NIBAN3 (Protein Niban 3) in Homo sapiens

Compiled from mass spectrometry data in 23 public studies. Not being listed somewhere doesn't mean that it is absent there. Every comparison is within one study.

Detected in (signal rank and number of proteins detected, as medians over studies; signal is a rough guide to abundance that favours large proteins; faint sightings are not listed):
B cells  no. 1200 of 4400 (2 studies, 990 to 1400)
B-ALL cells  no. 770 of 1800 (1 study)
JeKo-1 cells  no. 1500 of 5500 (1 study)
chronic lymphocytic leukemia cells  no. 1300 of 3800 (3 studies, 950 to 1800)
melanoma  no. 1800 of 7300 (1 study)
naive B cells  no. 1100 of 1800 (1 study)
Burkitt lymphoma tumor  no. 2100 of 4900 (1 study)
peripheral blood mononuclear cells  no. 2400 of 5500 (2 studies, 790 to 4100)
RS4;11 cells  no. 3200 of 5800 (1 study)
iPSC-derived cardiomyocytes  no. 3200 of 6000 (1 study)
neutrophils  no. 3200 of 5000 (1 study)
intestinal organoid monolayers (Homo sapiens with microbial community)  no. 3700 of 6300 (1 study)
tonsil  no. 3300 of 5000 (1 study)
intestinal organoid monolayers  no. 3800 of 6300 (1 study)
HMy2.C1R cells  no. 4400 of 7700 (1 study)
OCI-Ly1 cells  no. 5200 of 7900 (1 study)

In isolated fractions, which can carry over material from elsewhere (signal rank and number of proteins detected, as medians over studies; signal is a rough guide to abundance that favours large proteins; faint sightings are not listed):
KOPN-8 cells, cell surface  no. 560 of 2100 (1 study)
BV-173 cells, cell surface  no. 620 of 2500 (1 study)

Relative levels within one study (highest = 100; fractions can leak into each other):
KOPN-8 cells cell surface 100, BV-173 cells cell surface 63, RS4;11 cells cell surface 28, SEM cells cell surface 20, down to BEL-1 cells cell surface 11
MHH-CALL-4 cells 100, 380 cells 62, Kasumi-10 cells 60, MHH-CALL-2 cells 58, down to MOLT-3 cells 3

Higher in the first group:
DOT1L inhibitor plus EZH2 inhibitor vs DMSO [human OCI-Ly8 diffuse large B cell lymphoma cells]: 1.7-fold (n=4)

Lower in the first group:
EBV infection (2 days) vs uninfected [primary B cells isolated from human peripheral blood and cultured]: 2.5-fold (n=3)
EBV infection (4 days) vs uninfected [primary B cells isolated from human peripheral blood and cultured]: 2.8-fold (n=3)
EBV infection (7 days) vs uninfected [primary B cells isolated from human peripheral blood and cultured]: 2.6-fold (n=3)
EBV infection (14 days) vs uninfected [primary B cells isolated from human peripheral blood and cultured]: 4.9-fold (n=3)
EBV infection (28 days) vs uninfected [primary B cells isolated from human peripheral blood and cultured]: 7.9-fold (n=3)
6 h after induction vs uninduced, both DMSO vehicle [chromatin fraction of human BLaER1 cells]: quantified only in 0 h DMSO (n=3)
24 h after induction vs uninduced, both DMSO vehicle [chromatin fraction of human BLaER1 cells]: quantified only in 0 h DMSO (n=3)
12 h after BCR stimulation vs before stimulation [primary chronic lymphocytic leukemia B cells from peripheral blood of patients, cultured ex vivo]: 2.2-fold (n=6)
24 h after BCR stimulation vs before stimulation [primary chronic lymphocytic leukemia B cells from peripheral blood of patients, cultured ex vivo]: 1.9-fold (n=6)
48 h after BCR stimulation vs before stimulation [primary chronic lymphocytic leukemia B cells from peripheral blood of patients, cultured ex vivo]: 4.4-fold (n=6)
96 h after BCR stimulation vs before stimulation [primary chronic lymphocytic leukemia B cells from peripheral blood of patients, cultured ex vivo]: 5.5-fold (n=6)
CTL019 CAR-T cells (3 days) vs no CAR-T cells, non-targeting control [human JeKo-1 mantle cell lymphoma cells with CRISPR activation]: 2.1-fold (n=3)
classical Hodgkin lymphoma cells vs germinal centre B cells [laser-microdissected cells from FFPE lymph node tissue of a patient with composite lymphoma]: quantified only in Germinal centre (n=4, technical repeats)
EZH2 inhibitor vs DMSO [human SU-DHL-6 diffuse large B cell lymphoma cells]: 1.6-fold (n=4)
DOT1L inhibitor plus EZH2 inhibitor vs DMSO [human SU-DHL-6 diffuse large B cell lymphoma cells]: 2-fold (n=4)

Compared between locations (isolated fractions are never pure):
CD8+ T cells vs B cells [Homo sapiens]: quantified only in B cells (n=4)